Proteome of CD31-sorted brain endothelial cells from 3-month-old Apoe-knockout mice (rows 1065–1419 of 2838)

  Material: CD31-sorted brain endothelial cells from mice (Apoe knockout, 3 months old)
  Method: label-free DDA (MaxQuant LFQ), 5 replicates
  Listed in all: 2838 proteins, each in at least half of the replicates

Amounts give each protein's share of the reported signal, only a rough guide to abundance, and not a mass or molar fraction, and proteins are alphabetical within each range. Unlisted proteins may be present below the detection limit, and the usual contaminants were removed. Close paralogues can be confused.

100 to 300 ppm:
  Acin1
  Acss3
  Actr1a
  Adpgk
  Adsl
  Adss2
  Ak1
  Akr7a2
  Aldh1a1
  Alpl
  Apoo
  Appl1
  Arfip1
  Arl3
  Arl8b
  Arpc5
  As3mt
  Asph
  Atic
  Atp11c
  Atp2b1
  Atp2b4
  Atp5if1
  Atp6v0d1
  Atp8a1
  Blmh
  Ccar1
  Ccdc90b
  Cd34
  Cd9
  Cdc42bpb
  Cdc5l
  Cfl2
  Cisd2
  Cldn5
  Clint1
  Clu
  Cnn3
  Copg2
  Cops2
  Cops4
  Coro1c
  Cotl1
  Crk
  Cryz
  Csnk2a1
  Csrp2
  Ctsa
  Dag1
  Ddah2
  Dek
  Dhrs7
  Dkc1
  Dlg1
  Dnajc8
  Dnm3
  Dpp7
  Dusp3
  Dync1li1
  Dync1li2
  Dynlrb1
  Eci2
  Eea1
  Eif2s1
  Eif2s2
  Eif3f
  Eif3i
  Eif3j1/Eif3j2
  Eif4a1
  Eif4g1
  Elob
  Emc2
  Emc8
  Eml1
  Eps15l1
  Ermp1
  Ethe1
  Exoc6b
  Faf2
  Farsa
  Farsb
  Fhl1
  Gbe1
  Gbp3
  Gcdh
  Ggt5
  Gja1
  Gk
  Glb1
  Gltp
  Glyr1
  Gnao1
  Gng11/Gngt1
  Gpd1l
  Grpel1
  Gspt1
  Hcfc1
  Hdhd2
  Hmga1
  Hmgn2
  Hnrnph1
  Hnrnph2
  Hnrnph3
  Hnrnpll
  Hsd17b8
  Hspa2
  Hspa4l
  Iars1
  Igf2r
  Itgav
  Kank3
  Kctd12
  Klc1
  Lama2
  Lamtor1
  Lcp1
  Lims1
  Lin7c
  Lmo7
  Lrba
  Lypla1
  Macrod1
  Mcee
  Mesd
  Mff
  Mia2
  Mia3
  Mindy1
  Mlec
  Mrpl12
  Mtx1
  Mtx2
  Mydgf
  Myh10
  Myl9
  Nap1l4
  Nceh1
  Ndufb6
  Ndufv3
  Nedd8
  Ngp
  Nipsnap1
  Nmt1
  Npepl1
  Nptn
  Nqo1
  Nup160
  Nutf2
  Otub1
  Pafah1b2
  Paics
  Palld
  Parvb
  Pdk3
  Pdlim7
  Pecam1
  Pfas
  Pfkm
  Pgrmc2
  Pip4k2b
  Pir
  Plcb1
  Plcd1
  Plcg1
  Plpbp
  Pmpca
  Pon3
  Ppp1cb
  Preb
  Prpf6
  Psma2
  Psmb2
  Psmb4
  Psmb6
  Psmd13
  Psmd5
  Psmd7
  Ptgs1
  Ptpn11
  Qars1
  Qki
  Rab11b
  Rab11fip1
  Rab5a
  Rab5b
  Rab6a
  Rab8a
  Rala
  Ralb
  Ranbp1
  Ranbp2
  Rap1a
  Rap1gds1
  Rars1
  Rbbp4
  Rbbp9
  Rbm39
  Rdh5
  Rnpep
  Rock2
  Rpl21
  Rps15a
  Rps29
  S100a11
  Sae1
  Sardh
  Sars1
  Scfd1
  Scrn2
  Sec23a
  Sec24c
  Selenof
  Septin10
  Septin4
  Sf3a3
  Sf3b2
  Sh3bgrl3
  Skp1
  Slc27a1
  Slc44a1
  Slc7a1
  Slco1a4
  Slk
  Smarcc2
  Snx3
  Sord
  Spag9
  Spcs2
  Spock2
  Srp68
  Srprb
  Srrm2
  Srrt
  Srsf6
  Stt3a
  Stx7
  Sun2
  Suox
  Tapbp
  Tbl1x/Tbl1xr1
  Tdrp
  Timm8a1
  Timm9
  Tln2
  Tmed4
  Tmx1
  Tmx2
  Tom1l2
  Tomm22
  Tomm40
  Tomm70
  Top1
  Top2b
  Tppp3
  Tsc22d1/Tsc22d2
  Txn2
  Txndc5
  Txnrd1
  U2af2
  Uba2
  Ugp2
  Upf1
  Vamp3
  Vamp8
  Yars1
  Ybx1
  Znf22

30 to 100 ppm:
  Abhd16a
  Ace
  Alad
  Ank1
  Anp32b
  Anp32e
  Anxa1
  Ap1m1
  Apeh
  App
  Atad3a
  Atp6v1c1
  Atp6v1h
  Banf1
  Bcl2l13
  Cbr4
  Ccdc141
  Cd81
  Ckap5
  Clptm1
  Cnpy4
  Copz1
  Ddt
  Ddx23
  Diaph1
  Dpm1
  Dysf
  Eif3h
  Exoc8
  Fkbp3
  Gmps
  Gna13
  Gstm2
  Gtf2i
  Hepacam
  Hmgn5
  Hmox2
  Ilvbl
  Mavs
  Myo1b
  Ndufa11
  Ndufb2
  Nucb2
  Nudt21
  Nup153
  Nup62
  Nup98
  Ostf1
  Pam16
  Pcnp
  Pdk2
  Pi4ka
  Plaa
  Ppp1r2
  Ppp1r7
  Ppp2r2a
  Prep
  Psmb5
  Psmb7
  Psmd6
  Pspc1
  Ptges2
  Pycr2
  Rbmxl1
  Rdh14
  Rhot1
  Rps24
  Sarnp
  Sdf2l1
  Sgpl1
  Sh3glb1
  Slc12a4
  Smu1
  Snrpa
  Srgap2
  Surf4
  Swap70
  Tfam
  Timm8b
  Tm9sf4
  Tmem245
  Tmem33
  Tubb4a
  Txndc12
  Ube2l3
  Wasf2
  Xpnpep1
  Xpo1